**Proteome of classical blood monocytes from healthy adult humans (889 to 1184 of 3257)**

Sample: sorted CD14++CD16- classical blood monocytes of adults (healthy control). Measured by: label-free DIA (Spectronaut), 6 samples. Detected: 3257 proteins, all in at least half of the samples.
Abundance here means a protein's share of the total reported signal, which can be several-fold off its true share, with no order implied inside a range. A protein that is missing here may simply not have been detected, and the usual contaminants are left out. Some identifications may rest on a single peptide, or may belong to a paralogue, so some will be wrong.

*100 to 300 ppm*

| gene | accession | description |
| --- | --- | --- |
| DDX6 | P26196 | Probable ATP-dependent RNA helicase DDX6 |
| FYB1 | O15117 | FYN-binding protein 1 |
| GMFB | P60983 | Glia maturation factor beta |
| GTF2I | P78347 | General transcription factor II-I |
| NDUFA9 | Q16795 | NADH dehydrogenase [ubiquinone] 1 alpha subcomplex subunit 9, mitochondrial |
| PARVG | Q9HBI0 | Gamma-parvin |
| PKN1 | Q16512 | Serine/threonine-protein kinase N1 |
| RBM25 | P49756 | RNA-binding protein 25 |
| VPS29 | Q9UBQ0 | Vacuolar protein sorting-associated protein 29 |

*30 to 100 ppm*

| gene | accession | name |
| --- | --- | --- |
| ACP1 | P24666 | Low molecular weight phosphotyrosine protein phosphatase |
| ACSL1 | P33121 | Long-chain-fatty-acid--CoA ligase 1 |
| ADD1 | P35611 | Alpha-adducin |
| ADRM1 | Q16186 | Proteasomal ubiquitin receptor ADRM1 |
| AIMP1 | Q12904 | Aminoacyl tRNA synthase complex-interacting multifunctional protein 1 |
| AKR7A2 | O43488 | Aflatoxin B1 aldehyde reductase member 2 |
| ALDH16A1 | Q8IZ83 | Aldehyde dehydrogenase family 16 member A1 |
| ALDH9A1 | P49189 | 4-trimethylaminobutyraldehyde dehydrogenase |
| APEH | P13798 | Acylamino-acid-releasing enzyme |
| ARF4 | P18085 | ADP-ribosylation factor 4 |
| ARF6 | P62330 | ADP-ribosylation factor 6 |
| ARHGAP25 | P42331 | Rho GTPase-activating protein 25 |
| ARHGEF2 | Q92974 | Rho guanine nucleotide exchange factor 2 |
| ARHGEF6 | Q15052 | Rho guanine nucleotide exchange factor 6 |
| ARID1A | O14497 | AT-rich interactive domain-containing protein 1A |
| ARRB2 | P32121 | Beta-arrestin-2 |
| ATG3 | Q9NT62 | Ubiquitin-like-conjugating enzyme ATG3 |
| ATP5PF | P18859 | ATP synthase peripheral stalk subunit F6, mitochondrial |
| B2M | P61769 | Beta-2-microglobulin |
| BACC1 | Q8IXM2 | BPTF-associated chromatin complex component 1 |
| BCL10 | O95999 | B-cell lymphoma/leukemia 10 |
| BCLAF1 | Q9NYF8 | Bcl-2-associated transcription factor 1 |
| BID | P55957 | BH3-interacting domain death agonist |
| BZW1 | Q7L1Q6 | eIF5-mimic protein 2 |
| CCDC22 | O60826 | Coiled-coil domain-containing protein 22 |
| CCDC88B | A6NC98 | Coiled-coil domain-containing protein 88B |
| CD74 | P04233 | HLA class II histocompatibility antigen gamma chain |
| CDC5L | Q99459 | Cell division cycle 5-like protein |
| CDK5RAP3 | Q96JB5 | CDK5 regulatory subunit-associated protein 3 |
| CELF2 | O95319 | CUGBP Elav-like family member 2 |
| CHCHD3 | Q9NX63 | MICOS complex subunit MIC19 |
| CHD4 | Q14839 | Chromodomain-helicase-DNA-binding protein 4 |
| CLINT1 | Q14677 | Clathrin interactor 1 |
| CNN2 | Q99439 | Calponin-2 |
| CNPY2 | Q9Y2B0 | Protein canopy homolog 2 |
| CNPY3 | Q9BT09 | Protein canopy homolog 3 |
| COMT | P21964 | Catechol O-methyltransferase |
| COPG1 | Q9Y678 | Coatomer subunit gamma-1 |
| COX7C | P15954 | Cytochrome c oxidase subunit 7C, mitochondrial |
| CPNE3 | O75131 | Copine-3 |
| CRIP1 | P50238 | Cysteine-rich protein 1 |
| CSTF2 | P33240 | Cleavage stimulation factor subunit 2 |
| CTSA | P10619 | Lysosomal protective protein |
| CTSC | P53634 | Dipeptidyl peptidase 1 |
| CYC1 | P08574 | Cytochrome c1, heme protein, mitochondrial |
| DCK | P27707 | Deoxycytidine kinase |
| DCXR | Q7Z4W1 | L-xylulose reductase |
| DDX21 | Q9NR30 | Nucleolar RNA helicase 2 |
| DDX23 | Q9BUQ8 | Probable ATP-dependent RNA helicase DDX23 |
| DDX42 | Q86XP3 | ATP-dependent RNA helicase DDX42 |
| DEF6 | Q9H4E7 | Differentially expressed in FDCP 6 homolog |
| DERA | Q9Y315 | Deoxyribose-phosphate aldolase |
| DKC1 | O60832 | H/ACA ribonucleoprotein complex subunit DKC1 |
| DNAJB11 | Q9UBS4 | DnaJ homolog subfamily B member 11 |
| DNAJC3 | Q13217 | DnaJ homolog subfamily C member 3 |
| DNAJC9 | Q8WXX5 | DnaJ homolog subfamily C member 9 |
| DOCK11 | Q5JSL3 | Dedicator of cytokinesis protein 11 |
| DOK3 | Q7L591 | Docking protein 3 |
| DPP7 | Q9UHL4 | Dipeptidyl peptidase 2 |
| DPYD | Q12882 | Dihydropyrimidine dehydrogenase [NADP(+)] |
| DR1 | Q01658 | Protein Dr1 |
| DRG1 | Q9Y295 | Developmentally-regulated GTP-binding protein 1 |
| DTYMK | P23919 | Thymidylate kinase |
| DUSP3 | P51452 | Dual specificity protein phosphatase 3 |
| DYNC1I2 | Q13409 | Cytoplasmic dynein 1 intermediate chain 2 |
| DYNLRB1 | Q9NP97 | Dynein light chain roadblock-type 1 |
| ECHS1 | P30084 | Enoyl-CoA hydratase, mitochondrial |
| EDF1 | O60869 | Endothelial differentiation-related factor 1 |
| EEA1 | Q15075 | Early endosome antigen 1 |
| EIF2S2 | P20042 | Eukaryotic translation initiation factor 2 subunit 2 |
| EIF3D | O15371 | Eukaryotic translation initiation factor 3 subunit D |
| EIF3G | O75821 | Eukaryotic translation initiation factor 3 subunit G |
| EIF3K | Q9UBQ5 | Eukaryotic translation initiation factor 3 subunit K |
| EIF4B | P23588 | Eukaryotic translation initiation factor 4B |
| EIF6 | P56537 | Eukaryotic translation initiation factor 6 |
| ELMO2 | Q96JJ3 | Engulfment and cell motility protein 2 |
| EMC4 | Q5J8M3 | ER membrane protein complex subunit 4 |
| EPS15L1 | Q9UBC2 | Epidermal growth factor receptor substrate 15-like 1 |
| ERO1A | Q96HE7 | ERO1-like protein alpha |
| ERP44 | Q9BS26 | Endoplasmic reticulum resident protein 44 |
| ESD | P10768 | S-formylglutathione hydrolase |
| EXOC1 | Q9NV70 | Exocyst complex component 1 |
| FAM120A | Q9NZB2 | Constitutive coactivator of PPAR-gamma-like protein 1 |
| FES | P07332 | Tyrosine-protein kinase Fes/Fps |
| FKBP2 | P26885 | Peptidyl-prolyl cis-trans isomerase FKBP2 |
| FNBP1 | Q96RU3 | Formin-binding protein 1 |
| G3BP1 | Q13283 | Ras GTPase-activating protein-binding protein 1 |
| GART | P22102 | Trifunctional purine biosynthetic protein adenosine-3 |
| GATD3 | P0DPI2 | Glutamine amidotransferase-like class 1 domain-containing protein 3, mitochondrial |
| GBA3 | Q9H227 | Cytosolic beta-glucosidase |
| GET3 | O43681 | ATPase GET3 |
| GIMAP1 | Q8WWP7 | GTPase IMAP family member 1 |
| GIMAP7 | Q8NHV1 | GTPase IMAP family member 7 |
| GIMAP8 | Q8ND71 | GTPase IMAP family member 8 |
| GLTP | Q9NZD2 | Glycolipid transfer protein |
| GLYR1 | Q49A26 | Cytokine-like nuclear factor N-PAC |
| GMIP | Q9P107 | GEM-interacting protein |
| GNA13 | Q14344 | Guanine nucleotide-binding protein subunit alpha-13 |
| GNAI3 | P08754 | Guanine nucleotide-binding protein G(i) subunit alpha-3 |
| GNAQ | P50148 | Guanine nucleotide-binding protein G(q) subunit alpha |
| GNB1 | P62873 | Guanine nucleotide-binding protein G(I)/G(S)/G(T) subunit beta-1 |
| HARS1 | P12081 | Histidine--tRNA ligase, cytoplasmic |
| HDAC1 | Q13547 | Histone deacetylase 1 |
| HINT1 | P49773 | Adenosine 5'-monophosphoramidase HINT1 |
| HLA-C | P10321 | HLA class I histocompatibility antigen, C alpha chain |
| HLA-DRB1 | P01911 | HLA class II histocompatibility antigen, DRB1 beta chain |
| HMGA1 | P17096 | High mobility group protein HMG-I/HMG-Y |
| HNRNPDL | O14979 | Heterogeneous nuclear ribonucleoprotein D-like |
| HPCAL1 | P37235 | Hippocalcin-like protein 1 |
| HSD17B12 | Q53GQ0 | Very-long-chain 3-oxoacyl-CoA reductase |
| HSPH1 | Q92598 | Heat shock protein 105 kDa |
| HVCN1 | Q96D96 | Voltage-gated hydrogen channel 1 |
| IFI35 | P80217 | Interferon-induced 35 kDa protein |
| IMPDH1 | P20839 | Inosine-5'-monophosphate dehydrogenase 1 |
| IRF2BP2 | Q7Z5L9 | Interferon regulatory factor 2-binding protein 2 |
| ITGB1 | P05556 | Integrin beta-1 |
| KTN1 | Q86UP2 | Kinectin |
| LAMTOR3 | Q9UHA4 | Ragulator complex protein LAMTOR3 |
| LGALS9 | O00182 | Galectin-9 |
| LMAN1 | P49257 | Protein ERGIC-53 |
| LUC7L2 | Q9Y383 | Putative RNA-binding protein Luc7-like 2 |
| LYPLA1 | O75608 | Acyl-protein thioesterase 1 |
| MACF1 | Q9UPN3 | Microtubule-actin cross-linking factor 1, isoforms 1/2/3/4/5 |
| MAN2B1 | O00754 | Lysosomal alpha-mannosidase |
| MAP2K1 | Q02750 | Dual specificity mitogen-activated protein kinase kinase 1 |
| MCM2 | P49736 | DNA replication licensing factor MCM2 |
| MCM3 | P25205 | DNA replication licensing factor MCM3 |
| MCM5 | P33992 | DNA replication licensing factor MCM5 |
| MCM6 | Q14566 | DNA replication licensing factor MCM6 |
| MGST3 | O14880 | Glutathione S-transferase 3, mitochondrial |
| MTAP | Q13126 | S-methyl-5'-thioadenosine phosphorylase |
| MYCBP | Q99417 | c-Myc-binding protein |
| MYDGF | Q969H8 | Myeloid-derived growth factor |
| MYO9B | Q13459 | Unconventional myosin-IXb |
| NAGA | P17050 | Alpha-N-acetylgalactosaminidase |
| NAIP | Q13075 | Baculoviral IAP repeat-containing protein 1 |
| NAMPT | P43490 | Nicotinamide phosphoribosyltransferase |
| NAPRT | Q6XQN6 | Nicotinate phosphoribosyltransferase |
| NBEAL2 | Q6ZNJ1 | Neurobeachin-like protein 2 |
| NCOA5 | Q9HCD5 | Nuclear receptor coactivator 5 |
| NDUFA13 | Q9P0J0 | NADH dehydrogenase [ubiquinone] 1 alpha subcomplex subunit 13 |
| NDUFA4 | O00483 | Cytochrome c oxidase subunit NDUFA4 |
| NDUFA5 | Q16718 | NADH dehydrogenase [ubiquinone] 1 alpha subcomplex subunit 5 |
| NDUFB6 | O95139 | NADH dehydrogenase [ubiquinone] 1 beta subcomplex subunit 6 |
| NDUFS3 | O75489 | NADH dehydrogenase [ubiquinone] iron-sulfur protein 3, mitochondrial |
| NIBAN1 | Q9BZQ8 | Protein Niban 1 |
| NSUN2 | Q08J23 | RNA cytosine C(5)-methyltransferase NSUN2 |
| OPA1 | O60313 | Dynamin-like GTPase OPA1, mitochondrial |
| OTULINL | Q9NUU6 | Inactive ubiquitin thioesterase OTULINL |
| PACSIN2 | Q9UNF0 | Protein kinase C and casein kinase substrate in neurons protein 2 |
| PAFAH1B2 | P68402 | Platelet-activating factor acetylhydrolase IB subunit alpha2 |
| PAPSS1 | O43252 | Bifunctional 3'-phosphoadenosine 5'-phosphosulfate synthase 1 |
| PCK2 | Q16822 | Phosphoenolpyruvate carboxykinase [GTP], mitochondrial |
| PCNP | Q8WW12 | PEST proteolytic signal-containing nuclear protein |
| PDCD10 | Q9BUL8 | Programmed cell death protein 10 |
| PDLIM1 | O00151 | PDZ and LIM domain protein 1 |
| PDS5A | Q29RF7 | Sister chromatid cohesion protein PDS5 homolog A |
| PDXK | O00764 | Pyridoxal kinase |
| PGLS | O95336 | 6-phosphogluconolactonase |
| PHPT1 | Q9NRX4 | 14 kDa phosphohistidine phosphatase |
| PICALM | Q13492 | Phosphatidylinositol-binding clathrin assembly protein |
| PIP4K2A | P48426 | Phosphatidylinositol 5-phosphate 4-kinase type-2 alpha |
| PLCB2 | Q00722 | 1-phosphatidylinositol 4,5-bisphosphate phosphodiesterase beta-2 |
| PLCG2 | P16885 | 1-phosphatidylinositol 4,5-bisphosphate phosphodiesterase gamma-2 |
| PLD3 | Q8IV08 | 5'-3' exonuclease PLD3 |
| PLEKHO2 | Q8TD55 | Pleckstrin homology domain-containing family O member 2 |
| PLXNB2 | O15031 | Plexin-B2 |
| PNN | Q9H307 | Pinin |
| POR | P16435 | NADPH--cytochrome P450 reductase |
| PPA2 | Q9H2U2 | Inorganic pyrophosphatase 2, mitochondrial |
| PPP1R18 | Q6NYC8 | Phostensin |
| PPP1R9B | Q96SB3 | Neurabin-2 |
| PPP3CA | Q08209 | Protein phosphatase 3 catalytic subunit alpha |
| PRKACA | P17612 | cAMP-dependent protein kinase catalytic subunit alpha |
| PRKACB | P22694 | cAMP-dependent protein kinase catalytic subunit beta |
| PRKAR2A | P13861 | cAMP-dependent protein kinase type II-alpha regulatory subunit |
| PRMT1 | Q99873 | Protein arginine N-methyltransferase 1 |
| PRPF31 | Q8WWY3 | U4/U6 small nuclear ribonucleoprotein Prp31 |
| PRPF40A | O75400 | Pre-mRNA-processing factor 40 homolog A |
| PRPF6 | O94906 | Pre-mRNA-processing factor 6 |
| PSIP1 | O75475 | PC4 and SFRS1-interacting protein |
| PSMA2 | P25787 | Proteasome subunit alpha type-2 |
| PSMB1 | P20618 | Proteasome subunit beta type-1 |
| PSMB4 | P28070 | Proteasome subunit beta type-4 |
| PSMB8 | P28062 | Proteasome subunit beta type-8 |
| PSMB9 | P28065 | Proteasome subunit beta type-9 |
| PSMD1 | Q99460 | 26S proteasome non-ATPase regulatory subunit 1 |
| PSMD14 | O00487 | 26S proteasome non-ATPase regulatory subunit 14 |
| PSMD7 | P51665 | 26S proteasome non-ATPase regulatory subunit 7 |
| PSPC1 | Q8WXF1 | Paraspeckle component 1 |
| PTBP3 | O95758 | Polypyrimidine tract-binding protein 3 |
| PTPA | Q15257 | Serine/threonine-protein phosphatase 2A activator |
| RAB21 | Q9UL25 | Ras-related protein Rab-21 |
| RAB6D/RAB6C | Q53S08 | Ras-related protein Rab-6D |
| RAB8B | Q92930 | Ras-related protein Rab-8B |
| RAD50 | Q92878 | DNA repair protein RAD50 |
| RANBP2 | P49792 | E3 SUMO-protein ligase RanBP2 |
| RBBP7 | Q16576 | Histone-binding protein RBBP7 |
| RBM14 | Q96PK6 | RNA-binding protein 14 |
| RBM8A | Q9Y5S9 | RNA-binding protein 8A |
| RCC1 | P18754 | Regulator of chromosome condensation |
| RCSD1 | Q6JBY9 | CapZ-interacting protein |
| RECQL | P46063 | ATP-dependent DNA helicase Q1 |
| RHOA | P61586 | Transforming protein RhoA |
| RHOC | P08134 | Rho-related GTP-binding protein RhoC |
| RNASET2 | O00584 | Ribonuclease T2 |
| RNPS1 | Q15287 | RNA-binding protein with serine-rich domain 1 |
| ROCK1 | Q13464 | Rho-associated protein kinase 1 |
| RPA2 | P15927 | Replication protein A 32 kDa subunit |
| RPA3 | P35244 | Replication protein A 14 kDa subunit |
| RPL19 | P84098 | Large ribosomal subunit protein eL19 |
| RPL23 | P62829 | Large ribosomal subunit protein uL14 |
| RPL24 | P83731 | Large ribosomal subunit protein eL24 |
| RPS17 | P08708 | Small ribosomal subunit protein eS17 |
| RPS23 | P62266 | Small ribosomal subunit protein uS12 |
| RPS26 | P62854 | Small ribosomal subunit protein eS26 |
| RPS5 | P46782 | Small ribosomal subunit protein uS7 |
| RSL1D1 | O76021 | Ribosomal L1 domain-containing protein 1 |
| RUFY1 | Q96T51 | RUN and FYVE domain-containing protein 1 |
| SAFB | Q15424 | Scaffold attachment factor B1 |
| SAFB2 | Q14151 | Scaffold attachment factor B2 |
| SART3 | Q15020 | Spliceosome associated factor 3, U4/U6 recycling protein |
| SASH3 | O75995 | SAM and SH3 domain-containing protein 3 |
| SDCBP | O00560 | Syntenin-1 |
| SDHA | P31040 | Succinate dehydrogenase [ubiquinone] flavoprotein subunit, mitochondrial |
| SEC11A | P67812 | Signal peptidase complex catalytic subunit SEC11A |
| SEC13 | P55735 | Protein SEC13 homolog |
| SEC23A | Q15436 | Protein transport protein Sec23A |
| SELENOH | Q8IZQ5 | Selenoprotein H |
| SF3B6 | Q9Y3B4 | Splicing factor 3B subunit 6 |
| SFXN3 | Q9BWM7 | Sideroflexin-3 |
| SHTN1 | A0MZ66 | Shootin-1 |
| SKP1 | P63208 | S-phase kinase-associated protein 1 |
| SLC25A20 | O43772 | Mitochondrial carnitine/acylcarnitine carrier protein |
| SLC2A3 | P11169 | Solute carrier family 2, facilitated glucose transporter member 3 |
| SMARCC1 | Q92922 | SWI/SNF complex subunit SMARCC1 |
| SMARCC2 | Q8TAQ2 | SWI/SNF complex subunit SMARCC2 |
| SMCHD1 | A6NHR9 | Structural maintenance of chromosomes flexible hinge domain-containing protein 1 |
| SNAP23 | O00161 | Synaptosomal-associated protein 23 |
| SNRPB2 | P08579 | U2 small nuclear ribonucleoprotein B'' |
| SNU13 | P55769 | NHP2-like protein 1 |
| SON | P18583 | Protein SON |
| SPCS2 | Q15005 | Signal peptidase complex subunit 2 |
| SRP14 | P37108 | Signal recognition particle 14 kDa protein |
| SRP54 | P61011 | Signal recognition particle subunit SRP54 |
| SRP68 | Q9UHB9 | Signal recognition particle subunit SRP68 |
| SRSF10 | O75494 | Serine/arginine-rich splicing factor 10 |
| SRSF11 | Q05519 | Serine/arginine-rich splicing factor 11 |
| SRSF9 | Q13242 | Serine/arginine-rich splicing factor 9 |
| SSR4 | P51571 | Translocon-associated protein subunit delta |
| SSRP1 | Q08945 | FACT complex subunit SSRP1 |
| STT3B | Q8TCJ2 | Dolichyl-diphosphooligosaccharide--protein glycosyltransferase subunit STT3B |
| STX11 | O75558 | Syntaxin-11 |
| SUCLG2 | Q96I99 | Succinate--CoA ligase [GDP-forming] subunit beta, mitochondrial |
| SUGT1 | Q9Y2Z0 | Protein SGT1 homolog |
| SUMO2 | P61956 | Small ubiquitin-related modifier 2 |
| SUMO3 | P55854 | Small ubiquitin-related modifier 3 |
| SYNE3 | Q6ZMZ3 | Nesprin-3 |
| TBXAS1 | P24557 | Thromboxane-A synthase |
| TCERG1 | O14776 | Transcription elongation regulator 1 |
| TES | Q9UGI8 | Testin |
| THEMIS2 | Q5TEJ8 | Protein THEMIS2 |
| TMA7 | Q9Y2S6 | Translation machinery-associated protein 7 |
| TNFAIP2 | Q03169 | Tumor necrosis factor alpha-induced protein 2 |
| TNFAIP8L2 | Q6P589 | Tumor necrosis factor alpha-induced protein 8-like protein 2 |
| TPP2 | P29144 | Tripeptidyl-peptidase 2 |
| TSPO | P30536 | Translocator protein |
| TXNDC12 | O95881 | Thioredoxin domain-containing protein 12 |
| TXNDC5 | Q8NBS9 | Thioredoxin domain-containing protein 5 |
| TXNL1 | O43396 | Thioredoxin-like protein 1 |
| U2AF1 | Q01081 | Splicing factor U2AF 35 kDa subunit |
| UBA2 | Q9UBT2 | SUMO-activating enzyme subunit 2 |
| UBA7 | P41226 | Ubiquitin-like modifier-activating enzyme 7 |
| UBE2L3 | P68036 | Ubiquitin-conjugating enzyme E2 L3 |
| UBE2V1 | Q13404 | Ubiquitin-conjugating enzyme E2 variant 1 |
| UBR5 | O95071 | E3 ubiquitin-protein ligase UBR5 |
| UFM1 | P61960 | Ubiquitin-fold modifier 1 |
| UPF1 | Q92900 | Regulator of nonsense transcripts 1 |
| USO1 | O60763 | General vesicular transport factor p115 |
| USP15 | Q9Y4E8 | Ubiquitin carboxyl-terminal hydrolase 15 |
| UTRN | P46939 | Utrophin |
| VAV1 | P15498 | Proto-oncogene vav |
| VPS33A | Q96AX1 | Vacuolar protein sorting-associated protein 33A |
| VTA1 | Q9NP79 | Vacuolar protein sorting-associated protein VTA1 homolog |
| XPNPEP1 | Q9NQW7 | Xaa-Pro aminopeptidase 1 |
| YBX3 | P16989 | Y-box-binding protein 3 |
| YES1 | P07947 | Tyrosine-protein kinase Yes |